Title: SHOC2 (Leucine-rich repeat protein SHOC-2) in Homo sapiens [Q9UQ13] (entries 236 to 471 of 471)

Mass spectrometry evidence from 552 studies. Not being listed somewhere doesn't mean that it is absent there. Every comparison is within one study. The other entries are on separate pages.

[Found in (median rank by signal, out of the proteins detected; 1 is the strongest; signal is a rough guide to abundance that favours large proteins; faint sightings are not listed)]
CaOV3 cells: rank 3200 of 5000 (1 study)
TIG-3 cells: rank 3700 of 6700 (1 study)
cardiac organoids: rank 3600 of 6600 (1 study)
tumor: rank 3500 of 6200 (1 study)
Caco-2 cells (Homo sapiens with Severe acute respiratory syndrome coronavirus 2): rank 3600 of 6300 (2 studies, 3000 to 4100)
KG-1 cells: rank 3500 of 6000 (1 study)
dermal lymphatic endothelial cells: rank 3100 of 4600 (1 study)
pancreatic islets: rank 3700 of 6900 (1 study)
A549 cells (Homo sapiens with Influenza A virus): rank 4200 of 8600 (3 studies, 3000 to 5400)
HEK293T cells (Homo sapiens with Severe acute respiratory syndrome coronavirus 2): rank 3300 of 5200 (1 study)
PL-21 cells: rank 3400 of 5700 (1 study)
heart left ventricle: rank 3700 of 6800 (2 studies, 3500 to 4000)
MCF-7 cells: rank 3900 of 7400 (13 studies, middle half 3400 to 4500)
HAP1 cells: rank 3800 of 7100 (10 studies, middle half 3300 to 4300)
JHOC-5 cells: rank 3800 of 6900 (2 studies, 3500 to 4000)
HEK293 Flp-In cells: rank 4200 of 8400 (1 study)
monocyte-derived macrophages: rank 3500 of 5800 (3 studies, 3400 to 3800)
HFFF-TERT fibroblasts (Homo sapiens with Vaccinia virus): rank 3800 of 6900 (2 studies, 3300 to 4300)
THP-1 macrophages: rank 3200 of 4900 (3 studies, 3100 to 3500)
fibroblasts (Homo sapiens with Murine respirovirus): rank 3900 of 7300 (1 study)
PC-3 cells: rank 3900 of 7200 (6 studies, 3200 to 5100)
QBI-293 cells: rank 3800 of 7000 (1 study)
MCF10A cells: rank 3900 of 7200 (5 studies, 1700 to 4000)
colon goblet cells: rank 3800 of 6800 (1 study)
exocrine pancreas: rank 3800 of 6700 (1 study)
HFFF-TERT fibroblasts: rank 3800 of 6900 (2 studies, 3300 to 4400)
MM.1S cells: rank 3800 of 6900 (4 studies, 3000 to 4200)
prostate cancer organoids: rank 3900 of 7100 (1 study)
iPSC-derived astrocytes: rank 3800 of 6900 (3 studies, 3300 to 4300)
pancreatic cancer cells: rank 3700 of 6300 (3 studies, 2700 to 4000)
SK-N-SH cells (Homo sapiens with Severe acute respiratory syndrome coronavirus 2): rank 3200 of 4600 (1 study)
HMy2.C1R cells: rank 4100 of 7700 (1 study)
umbilical vein endothelial cells: rank 3500 of 5900 (2 studies, 3300 to 3800)
iPSC-derived cortical neurons: rank 3400 of 5500 (2 studies, 2800 to 4100)
BE(2)-C cells: rank 4000 of 7400 (1 study)
adrenal gland: rank 3900 of 6900 (2 studies, 3600 to 4100)
SW480 cells: rank 4200 of 8200 (4 studies, 3600 to 5900)
SU.86.86 cells: rank 4100 of 7900 (1 study)
coronary artery endothelial cells: rank 3200 of 4800 (2 studies, 3100 to 3300)
GAMG cells: rank 3900 of 7000 (2 studies, 3800 to 4000)
neural stem cells: rank 4300 of 8400 (2 studies, 4100 to 4500)
iPSC-derived midbrain dopaminergic neurons: rank 3900 of 6800 (2 studies, 3400 to 4400)
EA.hy926 cells: rank 4200 of 7900 (2 studies, 3900 to 4400)
embryonic stem cells: rank 4200 of 8100 (4 studies, 3500 to 4900)
NT2-D1 cells: rank 3300 of 5000 (1 study)
A673 cells: rank 3600 of 5900 (2 studies, 3500 to 3800)
HFFF2 cells: rank 3900 of 6700 (1 study)
induced pluripotent stem cells: rank 4200 of 7800 (9 studies, middle half 4000 to 4800)
foreskin fibroblasts: rank 4100 of 7200 (1 study)
Panc 10.05 cells: rank 3500 of 5500 (1 study)
melanoma: rank 4100 of 7400 (2 studies, 3500 to 4700)
intestinal organoid monolayers (Homo sapiens with microbial community): rank 3800 of 6300 (1 study)
Caco-2 cells: rank 4100 of 7400 (1 study)
Merkel cell carcinoma xenograft tumor (Homo sapiens with Mus musculus): rank 5000 of 11000 (1 study)
HepG2 cells: rank 4400 of 8200 (8 studies, middle half 4200 to 4800)
SK-N-BE(2) cells (Homo sapiens with Human alphaherpesvirus 3): rank 3600 of 5600 (1 study)
right atrium: rank 3500 of 5300 (1 study)
pericytes (Homo sapiens with Human immunodeficiency virus 1 with Severe acute respiratory syndrome coronavirus 2): rank 3900 of 6500 (1 study)
SNU-423 cells: rank 4000 of 6600 (1 study)
left atrium: rank 3500 of 5300 (1 study)
HFF-1 cells (Homo sapiens with Human betaherpesvirus 5): rank 3500 of 5100 (1 study)
colon organoids: rank 4200 of 7500 (1 study)
U251 cells: rank 4000 of 6600 (2 studies, 3800 to 4200)
metastatic pancreatic ductal adenocarcinoma tumor: rank 4100 of 7000 (1 study)
MelJuSo cells: rank 4000 of 6700 (1 study)
low-grade serous ovarian carcinoma cell lines: rank 3600 of 5500 (1 study)
SK-MEL-2 cells: rank 4000 of 6600 (1 study)
Huh7 cells (Homo sapiens with Severe acute respiratory syndrome coronavirus 2): rank 4300 of 7600 (1 study)
liver: rank 3900 of 6200 (2 studies, 3100 to 4600)
fibroblasts (Homo sapiens with human cytomegalovirus): rank 4000 of 6600 (1 study)
transplanted colon organoids: rank 4100 of 6700 (1 study)
SK-MEL-147 cells: rank 4400 of 8000 (1 study)
gastric cancer cell lines: rank 4300 of 7500 (1 study)
pericytes (Homo sapiens with Severe acute respiratory syndrome coronavirus 2): rank 4000 of 6500 (1 study)
LP-1 cells: rank 4500 of 8100 (1 study)
liver sinusoidal endothelial cells: rank 4100 of 6800 (1 study)
pancreatic neuroendocrine neoplasm: rank 4200 of 7000 (1 study)
HCCLM3 cells: rank 3800 of 5800 (1 study)
telencephalic organoids: rank 3900 of 5900 (1 study)
HUVEC-CS cells: rank 3900 of 5900 (1 study)
A549 cells (Homo sapiens with Simian adenovirus Y25 with Severe acute respiratory syndrome coronavirus 2): rank 4000 of 6400 (1 study)
cultured adipocytes: rank 3900 of 6000 (1 study)
enteroids: rank 4000 of 6300 (1 study)
pancreatic tumor: rank 4600 of 8200 (2 studies, 4500 to 4800)
K562 cells: rank 4400 of 7500 (11 studies, middle half 4100 to 4800)
cholangiocytes: rank 4400 of 7500 (1 study)
pelvis: rank 3800 of 5400 (1 study)
MEG-01 cells: rank 4400 of 7300 (2 studies, 3700 to 5000)
kidney tubulointerstitium: rank 4200 of 6800 (1 study)
iPSC-derived cardiomyocytes: rank 4100 of 6400 (4 studies, 2100 to 4500)
BJ-5ta cells: rank 4100 of 6400 (1 study)
Huh7 cells: rank 4500 of 7900 (6 studies, 4000 to 5500)
pancreas: rank 4000 of 6200 (1 study)
jejunal enteroids: rank 4200 of 6700 (1 study)
BLM cells: rank 4500 of 7700 (1 study)
ovarian tumor: rank 4700 of 8100 (2 studies, 4600 to 4800)
N/TERT-1 keratinocytes: rank 4300 of 6900 (1 study)
cerebral organoids: rank 4500 of 7500 (3 studies, 3600 to 4900)
A431 cells: rank 4600 of 8000 (2 studies, 4300 to 5000)
Calu-3 cells: rank 4500 of 7400 (1 study)
H1299 cells: rank 4600 of 7500 (2 studies, 4200 to 4900)
NCI-H1975 cells: rank 4700 of 7900 (1 study)
Hs 578T cells: rank 4000 of 5800 (1 study)
AC16 cells: rank 4300 of 6500 (2 studies, 4100 to 4500)
Calu-3 cells (Homo sapiens with Severe acute respiratory syndrome coronavirus 2): rank 4600 of 7400 (2 studies, 4300 to 4900)
VCaP cells: rank 4500 of 7100 (1 study)
breast: rank 4600 of 7300 (1 study)
patient-derived tumoroids: rank 4400 of 6600 (1 study)
cancer cell lines: rank 4600 of 7300 (1 study)
HPAC cells: rank 4200 of 6100 (1 study)
valve interstitial cells: rank 4700 of 7600 (1 study)
Ewing sarcoma cells: rank 4700 of 7300 (1 study)
Hep3B2.1-7 cells: rank 4400 of 6600 (1 study)
MIA PaCa-2 cells: rank 4600 of 7000 (3 studies, 3500 to 4900)
MOLT-4 cells: rank 4300 of 6100 (1 study)
SW1463 cells: rank 5100 of 8600 (1 study)
SKOV3-IP1 cells: rank 4400 of 6300 (1 study)
iPSC-derived cardiac cells: rank 4600 of 6800 (1 study)
CD8+ CAR-T cells: rank 4500 of 6400 (1 study)
MEL202 R625G-DEG cells: rank 5000 of 7900 (1 study)
LPS141 cells: rank 5100 of 8200 (1 study)
NCI-H660 cells: rank 5500 of 9500 (1 study)
H441 cells: rank 4900 of 7700 (2 studies, 4400 to 5400)
A2780 cells: rank 4800 of 7300 (3 studies, 2800 to 5400)
head and neck squamous cell carcinoma tumor: rank 5400 of 9200 (1 study)
MCF7 and T47D cells: rank 4900 of 7400 (1 study)
embryoid bodies: rank 4900 of 7200 (1 study)
SNU-C5 cells: rank 5100 of 8000 (1 study)
SNU-C5 cells (Homo sapiens with Escherichia coli): rank 5500 of 9100 (1 study)
OV81.2 cells: rank 4900 of 7200 (1 study)
liver metastasis: rank 4900 of 7000 (1 study)
iPSC-derived retinal pigment epithelium: rank 5100 of 7600 (1 study)
SK-MEL-28 cells: rank 6200 of 11000 (1 study)
LS1034 cells: rank 5500 of 7900 (1 study)
trophectoderm-like cells: rank 5900 of 8600 (1 study)

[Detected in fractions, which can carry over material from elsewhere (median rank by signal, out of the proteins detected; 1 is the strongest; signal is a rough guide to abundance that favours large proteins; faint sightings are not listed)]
NBL-S cells, plasma membrane: rank 1100 of 4800 (1 study)
SH-SY5Y cells, plasma membrane: rank 1100 of 4600 (1 study)
NLF cells, plasma membrane: rank 1300 of 4300 (1 study)
RPE1 cells, chromatin: rank 1300 of 4600 (1 study)
fibroblasts, organelles (Homo sapiens with Murine respirovirus): rank 1900 of 6700 (1 study)
fibroblasts, organelles: rank 2000 of 6700 (1 study)

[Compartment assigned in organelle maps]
nucleus: NCI-H2009 cells, Flp-In 293 cells
cytosol: NCI-H727 cells, HFFF2 cells
cytosol, including cytoskeleton: HCC827 cells, U251 cells
plasma membrane (UniProt gives cytoplasm and nucleus): HEK293 cells, iNeurons

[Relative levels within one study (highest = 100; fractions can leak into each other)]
T47D cells 100, HCC1419 cells 57, MCF7 cells 51, MDA-MB-157 cells 51, down to BT-20 cells 36
SUM185PE cells 100, MDA-MB-453 cells 81, MDA-MB-231 cells 65, BT-549 cells 56, down to HCC1937 cells 50
foreskin fibroblasts 100, embryoid bodies 71, embryonic stem cells 54
ML-2 cells 100, Kasumi-1 cells 86, NB4 cells 85, OCI-AML3 cells 85, down to MM1 cells 27
MN-60 cells 100, COG-LL-394h cells 86, 380 cells 81, COG-LL-319h cells 79, down to KARPAS-45 cells 37
TT cells 100, COR-L24 cells 96, KYSE-270 cells 73, SU.86.86 cells 35
HLE cells 100, SNU-387 cells 96, PH5CH hepatocytes 94, HLF cells 87, down to HepG2 cells 34
PANC-1 cells 100, Panc 10.05 cells 74, HPAC cells 50, AsPC-1 cells 22, down to SW1990 cells 9
PH5CM-LTb1 cells 100, HLE cells 99, PH5CH-LTm cells 99, SNU-387 cells 94, down to HepG2 cells 34
NIH:OVCAR-3 cells 100, SK-OV-3 cells 97, IGROV1 cells 84, OVSAHO cells 76, down to JHOC-5 cells 36
fractions of neural stem cells: nucleus 100, whole 44, cytosol 42
fractions of MDA-MB-231 cells: motile vesicles 100, small extracellular vesicles 68, blebbisomes 60, large extracellular vesicles 40

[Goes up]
24 h after induction vs uninduced, both DMSO vehicle [chromatin fraction of human BLaER1 cells]: 1.9x (n=3)
doxycycline-induced EWSR1-FLI1 knockdown vs untreated [human EW-22 Ewing sarcoma cells with doxycycline-inducible EWSR1-FLI1 shRNA]: 1.6x (n=3)
gefitinib-resistant HCC827/GR vs parental HCC827 [human HCC827 lung adenocarcinoma cells]: 1.9x (n=3)
CSC-enriched spheroids in serum-free 3D culture vs adherent parental cells in serum-containing medium [human HCT116 colorectal cancer cells]: 3.3x (n=3)
ATP5MG-tFT expression vs no fusion protein [human HEK293 Flp-In T-REx cells]: quantified only in ATP5MG-tFT (n=4)
TSPAN2 overexpression vs CD63 overexpression [extracellular vesicles from human HEK-293T cells]: 2.3x (n=3)
Ngn2-induced neurons (18 days) vs hiPSCs [human hiPSC-derived Ngn2-induced neurons vs human hiPSCs]: 8.5x (n=2)
day 1 vs day 0 of neuronal differentiation [H9 human embryonic stem cells differentiating into induced neurons by NGN2 induction]: 1.4x (n=2)
day 2 vs day 0 of neuronal differentiation [H9 human embryonic stem cells differentiating into induced neurons by NGN2 induction]: 1.5x (n=2)
day 4 vs day 0 of neuronal differentiation [H9 human embryonic stem cells differentiating into induced neurons by NGN2 induction]: 1.6x (n=2)
day 6 vs day 0 of neuronal differentiation [H9 human embryonic stem cells differentiating into induced neurons by NGN2 induction]: 1.5x (n=2); this study has 3 more such comparisons
9 days of differentiation vs undifferentiated iPSCs [human iPSC-derived NGN2-induced glial-free excitatory neurons (igNeurons) differentiated from iPSCs]: 3.9x (n=3)
day 40 neurons vs undifferentiated iPSCs [human iPSC-derived NGN2-induced glial-free excitatory neurons (igNeurons) differentiated from iPSCs]: 2.1x (n=3)
day 7 of neuronal induction vs undifferentiated iPSCs [human iPSC-derived cells carrying doxycycline-inducible NGN2, cultured feeder-free]: 4x (n=3)
day 14 of neuronal induction vs undifferentiated iPSCs [human iPSC-derived cells carrying doxycycline-inducible NGN2, cultured feeder-free]: 3.3x (n=3)
day 60 vs day 5 of maturation, cTnC D65A mutant [human iPSC-derived cardiomyocytes]: 2.7x (n=3)
day 17 of differentiation vs day 0 [human induced pluripotent stem cells differentiated into keratinocytes in culture]: 1.8x (n=5)
day 3 of neuronal differentiation vs undifferentiated iPSCs [human KOLF2.1J iPSCs differentiated into neurons in culture]: 1.8x (n=5)
day 7 of neuronal differentiation vs undifferentiated iPSCs [human KOLF2.1J iPSCs differentiated into neurons in culture]: 3.4x (n=5)
day 10 of neuronal differentiation vs undifferentiated iPSCs [human KOLF2.1J iPSCs differentiated into neurons in culture]: 4.3x (n=5)
day 14 of neuronal differentiation vs undifferentiated iPSCs [human KOLF2.1J iPSCs differentiated into neurons in culture]: 4.4x (n=5); this study has 2 more such comparisons
day 5 vs day 0 of doxycycline-induced NGN3 differentiation [human NGN3-inducible iPSC-derived neurons (NGN3m line) differentiated in culture]: 2.1x (n=3)
day 4 of differentiation vs day 0 iPSCs [human Ff-I01 iPSCs differentiated into hepatocyte-like cells in 2D culture]: 1.6x (n=2)
activation for 6 h vs unstimulated [human Jurkat T cells]: 1.5x (n=3)
day 15 of differentiation vs day 0, wild type [human LUHMES cells differentiated towards neurons in culture]: 3.3x (n=3)
day 18 vs day 0 of neuronal induction, 2D culture [human ReNcell neural stem cells differentiated into neurons]: 1.5x (n=2)
12 h after enzymatic dissociation vs undissociated monolayer [human induced pluripotent stem cell-derived retinal pigment epithelium monolayers]: 1.4x (n=3)
48 h after enzymatic dissociation vs undissociated monolayer [human induced pluripotent stem cell-derived retinal pigment epithelium monolayers]: 1.5x (n=3)
retinoic acid then retinoic acid plus TPA in 10% FBS for 6 days vs undifferentiated [human SH-SY5Y neuroblastoma cells]: 1.6x (n=3)
2 days after wounding vs 1 day after wounding [full-thickness skin biopsies from leg wounds of healthy older adults]: 1.5x (n=14)
7 days after wounding vs 1 day after wounding [full-thickness skin biopsies from leg wounds of healthy older adults]: 1.4x (n=14)
H2O2 (60 min) vs untreated [chromatin fraction of human U2OS cells]: 1.7x (n=4)
reconditioning with whole blood vs decellularized [tissue-engineered human veins]: 1.4x (n=15)

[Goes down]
EBV infection (2 days) vs uninfected [primary B cells isolated from human peripheral blood and cultured]: 1.3x (n=3)
EBV infection (4 days) vs uninfected [primary B cells isolated from human peripheral blood and cultured]: 1.5x (n=3)
EBV infection (7 days) vs uninfected [primary B cells isolated from human peripheral blood and cultured]: 1.5x (n=3)
EBV infection (14 days) vs uninfected [primary B cells isolated from human peripheral blood and cultured]: 1.5x (n=3)
EBV infection (28 days) vs uninfected [primary B cells isolated from human peripheral blood and cultured]: 1.4x (n=3)
ML-792 (SUMOi) vs DMSO, 24 h after induction [chromatin fraction of human BLaER1 cells]: 1.9x (n=3)
HSV-1 infection 48 h vs 0 h [human gingival fibroblasts cultured in vitro]: 1.7x (n=3)
HSV-1 infection 72 h vs 0 h [human gingival fibroblasts cultured in vitro]: 1.9x (n=3)
IFNα2a vs untreated, in USP18 knockout [human HAP1 cells]: quantified only in KO (n=3)
indisulam (24 h) vs DMSO [human HCT116 cells]: 2.4x (n=6)
HCMV infection (72 h) vs mock, in ZAP knockout cells [human HFF-1 foreskin fibroblasts]: 1.6x (n=4)
MERS-CoV infection (24 h) vs mock [human Huh7 hepatoma cells]: 1.3x (n=3)
DMAG-17 (3 days) vs untreated [proliferative early-passage human IMR90 lung fibroblasts]: 2.1x (n=3)
iPSC 201B7 vs parental dermal fibroblasts [human induced pluripotent stem cells 201B7 vs human dermal fibroblasts HDF1388 in culture]: 2.1x (n=3)
M1 macrophages vs monocytes [monocyte-derived myeloid cells from healthy human blood donors vs monocytes from healthy human blood donors]: 3.8x (n=3)
M2 macrophages vs monocytes [monocyte-derived myeloid cells from healthy human blood donors vs monocytes from healthy human blood donors]: 4.4x (n=3)
co-culture with neural progenitor cells vs spheroids alone [human MCF-7 breast cancer cells FACS-sorted from 3D spheroids]: 1.3x (n=4)
STAU1 knockdown vs control [human RD embryonal rhabdomyosarcoma cells]: 1.5x (n=3)
VZV infection (22 h) vs uninfected [human SK-N-BE2 neuroblastoma cells]: 1.7x (n=4)

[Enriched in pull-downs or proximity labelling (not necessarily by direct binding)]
anti-PP4C vs IgG, control shRNA [immunoprecipitates from human 59M ovarian cancer cells]: quantified only in ctrl PP4C IP (n=3)
wild-type KRAS PhastID pull-down vs no-bait control [PhastID proximity-labeling streptavidin pull-downs from human A549 cells]: 80x (n=3)
KRAS G12C PhastID pull-down vs no-bait control [PhastID proximity-labeling streptavidin pull-downs from human A549 cells]: 200x (n=3)
KRAS G12D PhastID pull-down vs no-bait control [PhastID proximity-labeling streptavidin pull-downs from human A549 cells]: 140x (n=3)
KRAS G12V PhastID pull-down vs no-bait control [PhastID proximity-labeling streptavidin pull-downs from human A549 cells]: 23x (n=3)
PHB2-BirA*-Flag pull-down vs BirA*-Flag alone [streptavidin pull-downs from human cultured cells expressing BirA*-Flag fusions]: 3.9x (n=3)
PP1alpha pull-down vs GFP alone [Strep-Tactin pull-downs from human HEK293 Flp-In T-REx cells stably expressing Strep-HA tagged bait proteins]: quantified only in PP1alpha bait (n=3)
FLAG-SCRIB pull-down vs control pull-down [anti-FLAG pull-downs from human HEK293T cells]: 3100x (n=9)
PPP1CA-FLAG pull-down (non-targeting siRNA) vs empty FLAG vector [anti-FLAG pull-downs from human HEK293T cells]: quantified only in PPP1CA siCTRL (n=3)
PPP1CA-FLAG pull-down (URI1 siRNA) vs empty FLAG vector [anti-FLAG pull-downs from human HEK293T cells]: quantified only in PPP1CA siURI1 (n=3)
nucleosome pull-down vs empty beads [streptavidin-bead pull-downs from human HEK293T cell lysate]: quantified only in nucleosome (n=3)
Flag-YTHDC1 pull-down vs empty vector pull-down [anti-FLAG pull-downs from human HEK293T cells]: 4.6x (n=3)
PRICKLE3 miniTurboID vs miniTurboID alone [streptavidin pull-downs of biotinylated proteins from human HEK293 T-REx cells expressing miniTurboID-V5]: 3.9x (n=5)

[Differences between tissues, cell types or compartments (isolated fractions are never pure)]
late vs early endosomes, infected without amphotericin B [Homo sapiens A549 cells]: 1.8x lower (n=3)
foreskin fibroblasts vs HS980 embryonic stem cells [Homo sapiens]: 1.8x higher (n=3)
hepatic stellate cells vs hepatocytes [Homo sapiens]: 5.8x higher (n=3)
HepG2 cells vs PH5CH hepatocytes [Homo sapiens]: 2.6x lower (n=3)
hiPS cells vs HEK293 cells, both carrying inducible KRAB-dCas9 [Homo sapiens]: 3x lower (n=3)
neurites vs somata, wild-type ZNF804A [Homo sapiens iPSC-derived cortical neurons]: 1.9x higher (n=5)
30,000 g pellet vs 10,000 g pellet [extracellular vesicles from conditioned medium of human Jurkat cells]: 2.5x higher (n=3)
100,000 g pellet vs 10,000 g pellet [extracellular vesicles from conditioned medium of human Jurkat cells]: 4.9x higher (n=3)
KURAMOCHI vs OVSAHO cells [Homo sapiens]: 1.7x lower (n=6)
KURAMOCHI vs NIHOVCAR3 cells [Homo sapiens]: 2.1x lower (n=6)
nucleus vs whole cell input [human neural stem cells]: 2.1x higher (n=4)
nucleus vs cytosol [human neural stem cells]: 2.3x higher (n=4)

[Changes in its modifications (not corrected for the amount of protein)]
S58 phosphorylation (Q9UQ13): 10% serum (10 min) vs untreated [human ML-1 cells]: 5.3x higher (n=4)
S85 phosphorylation (Q9UQ13): 30 min anti-IgM stimulation vs unstimulated, both with DMSO solvent [human BL-2 Burkitt lymphoma cells]: 2.3x higher (n=2)